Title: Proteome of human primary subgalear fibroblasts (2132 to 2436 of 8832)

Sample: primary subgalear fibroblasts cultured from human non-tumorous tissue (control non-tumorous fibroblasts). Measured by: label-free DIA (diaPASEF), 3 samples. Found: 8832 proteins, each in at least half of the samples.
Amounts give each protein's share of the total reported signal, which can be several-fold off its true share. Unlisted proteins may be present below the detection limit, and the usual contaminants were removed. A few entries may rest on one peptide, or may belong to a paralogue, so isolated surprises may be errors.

rank	symbol	description	share (ppm)
2132	TBK1	Serine/threonine-protein kinase TBK1	77
2133	LSM2	U6 snRNA-associated Sm-like protein LSm2	77
2134	SVEP1	Sushi, von Willebrand factor type A, EGF and pentraxin domain-containing protein 1	76
2135	ERCC6L	DNA excision repair protein ERCC-6-like	76
2136	CLASP1	CLIP-associating protein 1	76
2137	KYAT3	Kynurenine--oxoglutarate transaminase 3	76
2138	RMDN3	Regulator of microtubule dynamics protein 3	76
2139	EDF1	Endothelial differentiation-related factor 1	76
2140	EMP3	Epithelial membrane protein 3	76
2141	ECI2	Enoyl-CoA delta isomerase 2	76
2142	LRRC57	Leucine-rich repeat-containing protein 57	76
2143	NT5C	5'(3')-deoxyribonucleotidase, cytosolic type	76
2144	AGK	Acylglycerol kinase, mitochondrial	76
2145	MRPL40	Large ribosomal subunit protein mL40	76
2146	MVB12A	Multivesicular body subunit 12A	76
2147	CCAR2	Cell cycle and apoptosis regulator protein 2	76
2148	SCD	Stearoyl-CoA desaturase	76
2149	CHMP1A	Charged multivesicular body protein 1a	76
2150	RAB3GAP2	Rab3 GTPase-activating protein non-catalytic subunit	76
2151	SYNPO2	Synaptopodin-2	76
2152	THOP1	Thimet oligopeptidase	76
2153	REXO2	Oligoribonuclease, mitochondrial	76
2154	HSPA12A	Heat shock 70 kDa protein 12A	76
2155	CASKIN2	Caskin-2	76
2156	DOCK11	Dedicator of cytokinesis protein 11	76
2157	USP47	Ubiquitin carboxyl-terminal hydrolase 47	76
2158	BPGM	Bisphosphoglycerate mutase	75
2159	TBL2	Transducin beta-like protein 2	75
2160	VPS39	Vam6/Vps39-like protein	75
2161	DUSP22	Dual specificity protein phosphatase 22	75
2162	NRDC	Nardilysin	75
2163	MRE11	Double-strand break repair protein MRE11	75
2164	HERC4	Probable E3 ubiquitin-protein ligase HERC4	75
2165	SEC23IP	SEC23-interacting protein	75
2166	L3HYPDH	Trans-3-hydroxy-L-proline dehydratase	75
2167	DSP	Desmoplakin	75
2168	CDH11	Cadherin-11	75
2169	PTGES2	Prostaglandin E synthase 2	75
2170	HBS1L	HBS1-like protein	75
2171	PPIF	Peptidyl-prolyl cis-trans isomerase F, mitochondrial	75
2172	CARS2	Probable cysteine--tRNA ligase, mitochondrial	75
2173	EPG5	Ectopic P granules protein 5 homolog	74
2174	CLMP	CXADR-like membrane protein	74
2175	FLRT2	Leucine-rich repeat transmembrane protein FLRT2	74
2176	AGL	Glycogen debranching enzyme	74
2177	ADGRE5	Adhesion G protein-coupled receptor E5	74
2178	DHX29	ATP-dependent RNA helicase DHX29	74
2179	HMGB2	High mobility group protein B2	74
2180	TPP1	Tripeptidyl-peptidase 1	74
2181	ISG15	Ubiquitin-like protein ISG15	74
2182	LNPEP	Leucyl-cystinyl aminopeptidase	74
2183	COPS6	COP9 signalosome complex subunit 6	74
2184	PEF1	Peflin	74
2185	DNAJC3	DnaJ homolog subfamily C member 3	74
2186	ADAM17	Disintegrin and metalloproteinase domain-containing protein 17	74
2187	BRK1	Protein BRICK1	74
2188	AGTRAP	Type-1 angiotensin II receptor-associated protein	74
2189	P3H4	Endoplasmic reticulum protein SC65	74
2190	CCDC22	Coiled-coil domain-containing protein 22	74
2191	PHF21B	PHD finger protein 21B	74
2192	UBE2F	NEDD8-conjugating enzyme UBE2F	74
2193	TOMM34	Mitochondrial import receptor subunit TOM34	74
2194	GALNT2	Polypeptide N-acetylgalactosaminyltransferase 2	73
2195	SCYL1	N-terminal kinase-like protein	73
2196	TKFC	Triokinase/FMN cyclase	73
2197	NT5C2	Cytosolic purine 5'-nucleotidase	73
2198	GYS1	Glycogen [starch] synthase, muscle	73
2199	GLMP	Glycosylated lysosomal membrane protein	73
2200	GTF2I	General transcription factor II-I	73
2201	SLC12A2	Solute carrier family 12 member 2	73
2202	MRPL15	Large ribosomal subunit protein uL15m	73
2203	LSM7	U6 snRNA-associated Sm-like protein LSm7	73
2204	NCLN	BOS complex subunit NCLN	73
2205	ETFDH	Electron transfer flavoprotein-ubiquinone oxidoreductase, mitochondrial	73
2206	SGCD	Delta-sarcoglycan	73
2207	GM2A	Ganglioside GM2 activator	73
2208	DUSP3	Dual specificity protein phosphatase 3	73
2209	NUPR1	Nuclear protein 1	73
2210	UBA3	NEDD8-activating enzyme E1 catalytic subunit	73
2211	RIMOC1	RAB7A-interacting MON1-CCZ1 complex subunit 1	73
2212	PML	Protein PML	73
2213	PIGS	GPI-anchor transamidase component PIGS	72
2214	CD55	Complement decay-accelerating factor	72
2215	PRPF38B	Pre-mRNA-splicing factor 38B	72
2216	ME2	NAD-dependent malic enzyme, mitochondrial	72
2217	RAB3GAP1	Rab3 GTPase-activating protein catalytic subunit	72
2218	CDK4	Cyclin-dependent kinase 4	72
2219	ARHGAP5	Rho GTPase-activating protein 5	72
2220	DIP2A	Disco-interacting protein 2 homolog A	72
2221	PPP2R2A	Serine/threonine-protein phosphatase 2A 55 kDa regulatory subunit B alpha isoform	72
2222	DOCK5	Dedicator of cytokinesis protein 5	72
2223	H2AZ1/H2AZ2	Histone H2A.Z	72
2224	NRBP1	Nuclear receptor-binding protein	72
2225	CHID1	Chitinase domain-containing protein 1	72
2226	TRAM1	Translocating chain-associated membrane protein 1	72
2227	WASH3P/WASH2P	Putative WAS protein family homolog 3	71
2228	TBC1D17	TBC1 domain family member 17	71
2229	GPX4	Phospholipid hydroperoxide glutathione peroxidase GPX4	71
2230	TXNRD2	Thioredoxin reductase 2, mitochondrial	71
2231	RABGAP1	Rab GTPase-activating protein 1	71
2232	PTK7	Inactive tyrosine-protein kinase 7	71
2233	CDKN2AIPNL	CDKN2AIP N-terminal-like protein	71
2234	PPM1A	Protein phosphatase 1A	71
2235	ABHD10	Palmitoyl-protein thioesterase ABHD10, mitochondrial	71
2236	TSPAN6	Tetraspanin-6	71
2237	PNPLA6	Patatin-like phospholipase domain-containing protein 6	71
2238	NCAPG	Condensin complex subunit 3	71
2239	ACACA	Acetyl-CoA carboxylase 1	71
2240	MSTO1	Protein misato homolog 1	71
2241	FMNL2	Formin-like protein 2	71
2242	SLC30A7	Zinc transporter 7	71
2243	BOP1	Ribosome biogenesis protein BOP1	71
2244	SFRP1	Secreted frizzled-related protein 1	71
2245	UQCRQ	Cytochrome b-c1 complex subunit 8	71
2246	COMMD8	COMM domain-containing protein 8	71
2247	PPP2R5C	Serine/threonine-protein phosphatase 2A 56 kDa regulatory subunit gamma isoform	71
2248	ACE	Angiotensin-converting enzyme	71
2249	HYCC1	Hyccin	71
2250	DKC1	H/ACA ribonucleoprotein complex subunit DKC1	70
2251	SGTA	Small glutamine-rich tetratricopeptide repeat-containing protein alpha	70
2252	POLR2C	DNA-directed RNA polymerase II subunit RPB3	70
2253	DST	Dystonin	70
2254	NUP205	Nuclear pore complex protein Nup205	70
2255	GNPDA2	Glucosamine-6-phosphate deaminase 2	70
2256	STX10	Syntaxin-10	70
2257	TBC1D13	TBC1 domain family member 13	70
2258	TTC1	Tetratricopeptide repeat protein 1	70
2259	PROCR	Endothelial protein C receptor	70
2260	SCIN	Scinderin	70
2261	AKT1S1	Proline-rich AKT1 substrate 1	70
2262	APP	Amyloid-beta precursor protein	70
2263	ELOB	Elongin-B	70
2264	MAPK14	Mitogen-activated protein kinase 14	70
2265	CD34	Hematopoietic progenitor cell antigen CD34	70
2266	CXCL12	Stromal cell-derived factor 1	70
2267	NDUFB5	NADH dehydrogenase [ubiquinone] 1 beta subcomplex subunit 5, mitochondrial	70
2268	TRA2B	Transformer-2 protein homolog beta	70
2269	NAA10	N-alpha-acetyltransferase 10	70
2270	SH3D19	SH3 domain-containing protein 19	70
2271	TM9SF4	Transmembrane 9 superfamily member 4	70
2272	HMGCS1	Hydroxymethylglutaryl-CoA synthase, cytoplasmic	70
2273	GSTZ1	Maleylacetoacetate isomerase	70
2274	PTRH2	Peptidyl-tRNA hydrolase 2, mitochondrial	70
2275	VPS18	Vacuolar protein sorting-associated protein 18 homolog	70
2276	ABCF2	ATP-binding cassette sub-family F member 2	70
2277	TOP2B	DNA topoisomerase 2-beta	69
2278	NFS1	Cysteine desulfurase	69
2279	CIAO1	Probable cytosolic iron-sulfur protein assembly protein CIAO1	69
2280	ARMCX2	Armadillo repeat-containing X-linked protein 2	69
2281	NUP214	Nuclear pore complex protein Nup214	69
2282	MXRA8	Matrix remodeling-associated protein 8	69
2283	G3BP2	Ras GTPase-activating protein-binding protein 2	69
2284	UBE3C	Ubiquitin-protein ligase E3C	69
2285	SLK	STE20-like serine/threonine-protein kinase	69
2286	PFKFB2	6-phosphofructo-2-kinase/fructose-2,6-bisphosphatase 2	69
2287	ALG1	Chitobiosyldiphosphodolichol beta-mannosyltransferase	69
2288	WASL	Actin nucleation-promoting factor WASL	69
2289	GMPPB	Mannose-1-phosphate guanylyltransferase catalytic subunit beta	69
2290	ADAR	Double-stranded RNA-specific adenosine deaminase	69
2291	MAPK15	Mitogen-activated protein kinase 15	69
2292	RAP2A	Ras-related protein Rap-2a	69
2293	IGFBP7	Insulin-like growth factor-binding protein 7	69
2294	HACD2	Very-long-chain (3R)-3-hydroxyacyl-CoA dehydratase 2	69
2295	ACIN1	Apoptotic chromatin condensation inducer in the nucleus	69
2296	PDCD10	Programmed cell death protein 10	69
2297	VTI1B	Vesicle transport through interaction with t-SNAREs homolog 1B	69
2298	RIDA	2-iminobutanoate/2-iminopropanoate deaminase	69
2299	IFI35	Interferon-induced 35 kDa protein	69
2300	ATP1B1	Sodium/potassium-transporting ATPase subunit beta-1	68
2301	MT-ATP8	ATP synthase F(0) complex subunit 8	68
2302	RTCA	RNA 3'-terminal phosphate cyclase	68
2303	GFM1	Elongation factor G, mitochondrial	68
2304	TSC2	Tuberin	68
2305	PARVB	Beta-parvin	68
2306	PRKAR2B	cAMP-dependent protein kinase type II-beta regulatory subunit	68
2307	SNX25	Sorting nexin-25	68
2308	TBL1XR1	F-box-like/WD repeat-containing protein TBL1XR1	68
2309	NENF	Neudesin	68
2310	TFAM	Transcription factor A, mitochondrial	68
2311	PPM1G	Protein phosphatase 1G	68
2312	CZIB	CXXC motif containing zinc binding protein	68
2313	NDUFB4	NADH dehydrogenase [ubiquinone] 1 beta subcomplex subunit 4	68
2314	MAGOHB	Protein mago nashi homolog 2	68
2315	SRP19	Signal recognition particle 19 kDa protein	68
2316	ATP13A2	Polyamine-transporting ATPase 13A2	68
2317	NXF1	Nuclear RNA export factor 1	68
2318	AK4	Adenylate kinase 4, mitochondrial	68
2319	YLPM1	YLP motif-containing protein 1	67
2320	ERLEC1	Endoplasmic reticulum lectin 1	67
2321	VCAN	Versican core protein	67
2322	CERT1	Ceramide transfer protein	67
2323	PTCD3	Small ribosomal subunit protein mS39	67
2324	ARMC9	LisH domain-containing protein ARMC9	67
2325	FCGRT	IgG receptor FcRn large subunit p51	67
2326	PLP2	Proteolipid protein 2	67
2327	BCAT2	Branched-chain-amino-acid aminotransferase, mitochondrial	67
2328	TMEM14C	Transmembrane protein 14C	67
2329	VMA21	Vacuolar ATPase assembly integral membrane protein VMA21	67
2330	NUDCD2	NudC domain-containing protein 2	67
2331	SNTB1	Beta-1-syntrophin	67
2332	CHORDC1	Cysteine and histidine-rich domain-containing protein 1	67
2333	CDC5L	Cell division cycle 5-like protein	67
2334	POLR2B	DNA-directed RNA polymerase II subunit RPB2	67
2335	SGTB	Small glutamine-rich tetratricopeptide repeat-containing protein beta	66
2336	TMEM97	Sigma intracellular receptor 2	66
2337	PIP4K2C	Phosphatidylinositol 5-phosphate 4-kinase type-2 gamma	66
2338	EDC4	Enhancer of mRNA-decapping protein 4	66
2339	HOOK3	Protein Hook homolog 3	66
2340	BABAM1	BRISC and BRCA1-A complex member 1	66
2341	SRRM2	Serine/arginine repetitive matrix protein 2	66
2342	PPFIA1	Liprin-alpha-1	66
2343	DNAJC8	DnaJ homolog subfamily C member 8	66
2344	CHMP6	Charged multivesicular body protein 6	66
2345	MOV10	Helicase MOV-10	66
2346	NAA50	N-alpha-acetyltransferase 50	66
2347	TBC1D9B	TBC1 domain family member 9B	66
2348	CHD4	Chromodomain-helicase-DNA-binding protein 4	66
2349	PPP1R9B	Neurabin-2	66
2350	NUP160	Nuclear pore complex protein Nup160	66
2351	SLC27A3	Long-chain fatty acid transport protein 3	66
2352	SRSF4	Serine/arginine-rich splicing factor 4	66
2353	PPIL3	Peptidyl-prolyl cis-trans isomerase-like 3	66
2354	GSTT1	Glutathione S-transferase theta-1	66
2355	IGFBP3	Insulin-like growth factor-binding protein 3	66
2356	CLPTM1	Putative lipid scramblase CLPTM1	66
2357	CLTCL1	Clathrin heavy chain 2	66
2358	PRPSAP2	Phosphoribosyl pyrophosphate synthase-associated protein 2	66
2359	ATXN2L	Ataxin-2-like protein	66
2360	BRCC3	Lys-63-specific deubiquitinase BRCC36	66
2361	NADK2	NAD kinase 2, mitochondrial	66
2362	MXRA7	Matrix-remodeling-associated protein 7	66
2363	ITGA8	Integrin alpha-8	66
2364	EXOC3	Exocyst complex component 3	66
2365	ACOT8	Acyl-coenzyme A thioesterase 8	66
2366	KPNA2	Importin subunit alpha-1	65
2367	ATG7	Ubiquitin-like modifier-activating enzyme ATG7	65
2368	SLTM	SAFB-like transcription modulator	65
2369	NDUFA6	NADH dehydrogenase [ubiquinone] 1 alpha subcomplex subunit 6	65
2370	CCDC180	Coiled-coil domain-containing protein 180	65
2371	NOC3L	Nucleolar complex protein 3 homolog	65
2372	CNOT1	CCR4-NOT transcription complex subunit 1	65
2373	BCLAF1	Bcl-2-associated transcription factor 1	65
2374	PSPC1	Paraspeckle component 1	65
2375	DAG1	Dystroglycan 1	65
2376	TSNAX	Translin-associated protein X	65
2377	TAX1BP1	Tax1-binding protein 1	65
2378	GCLM	Glutamate--cysteine ligase regulatory subunit	65
2379	ANTXR2	Anthrax toxin receptor 2	65
2380	DLG4	Disks large homolog 4	65
2381	BCR	Breakpoint cluster region protein	65
2382	ABI3BP	Target of Nesh-SH3	65
2383	DOCK1	Dedicator of cytokinesis protein 1	65
2384	PKD2	Polycystin-2	65
2385	GHITM	Growth hormone-inducible transmembrane protein	65
2386	STX5	Syntaxin-5	65
2387	C8orf82	UPF0598 protein C8orf82	65
2388	STX8	Syntaxin-8	65
2389	MGAT1	Alpha-1,3-mannosyl-glycoprotein 2-beta-N-acetylglucosaminyltransferase	65
2390	LRRC40	Leucine-rich repeat-containing protein 40	65
2391	NRBP2	Nuclear receptor-binding protein 2	65
2392	FKBP15	FK506-binding protein 15	64
2393	SAMHD1	Deoxynucleoside triphosphate triphosphohydrolase SAMHD1	64
2394	ASS1	Argininosuccinate synthase	64
2395	CAMK1	Calcium/calmodulin-dependent protein kinase type 1	64
2396	RABGGTA	Geranylgeranyl transferase type-2 subunit alpha	64
2397	GAPVD1	GTPase-activating protein and VPS9 domain-containing protein 1	64
2398	PRKAG1	5'-AMP-activated protein kinase subunit gamma-1	64
2399	PPL	Periplakin	64
2400	VPS28	Vacuolar protein sorting-associated protein 28 homolog	64
2401	EXOC1	Exocyst complex component 1	64
2402	DCTN6	Dynactin subunit 6	64
2403	ARL6IP1	ADP-ribosylation factor-like protein 6-interacting protein 1	64
2404	FXR2	RNA-binding protein FXR2	64
2405	CDC42EP4	Cdc42 effector protein 4	64
2406	RRM2B	Ribonucleoside-diphosphate reductase subunit M2 B	64
2407	OSBPL9	Oxysterol-binding protein-related protein 9	64
2408	ACSF2	Medium-chain acyl-CoA ligase ACSF2, mitochondrial	64
2409	PSENEN	Gamma-secretase subunit PEN-2	64
2410	CNPY3	Protein canopy homolog 3	64
2411	ABCF3	ATP-binding cassette sub-family F member 3	63
2412	WBP2	WW domain-binding protein 2	63
2413	SPR	Sepiapterin reductase	63
2414	TRAPPC4	Trafficking protein particle complex subunit 4	63
2415	FXR1	RNA-binding protein FXR1	63
2416	SARS2	Serine--tRNA ligase, mitochondrial	63
2417	ESRP2	Epithelial splicing regulatory protein 2	63
2418	CDK5	Cyclin-dependent kinase 5	63
2419	MCU	Calcium uniporter protein, mitochondrial	63
2420	QNG1	Queuosine 5'-phosphate N-glycosylase/hydrolase	63
2421	EMC7	Endoplasmic reticulum membrane protein complex subunit 7	63
2422	PRRC1	Protein PRRC1	63
2423	TUBG1	Tubulin gamma-1 chain	63
2424	NEU1	Sialidase-1	63
2425	ACTR1B	Beta-centractin	63
2426	DARS2	Aspartate--tRNA ligase, mitochondrial	63
2427	LOX	Protein-lysine 6-oxidase	62
2428	TARS2	Threonine--tRNA ligase, mitochondrial	62
2429	PTPRA	Receptor-type tyrosine-protein phosphatase alpha	62
2430	CARMIL1	F-actin-uncapping protein LRRC16A	62
2431	FAM162A	Protein FAM162A	62
2432	ACOT1	Acyl-coenzyme A thioesterase 1	62
2433	ATP11B	Phospholipid-transporting ATPase IF	62
2434	GET4	Golgi to ER traffic protein 4 homolog	62
2435	WNK1	Serine/threonine-protein kinase WNK1	62
2436	FAM98B	Protein FAM98B	62